Title: Danio rerio nucb2b, Nucb2b protein

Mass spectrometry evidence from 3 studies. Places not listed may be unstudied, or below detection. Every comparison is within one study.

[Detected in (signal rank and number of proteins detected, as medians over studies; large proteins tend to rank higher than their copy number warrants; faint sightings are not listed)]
- liver [#1200 of 5200 (1 study)]
- larval trunk [#1700 of 5700 (1 study)]
- atrium [#3500 of 5300 (1 study)]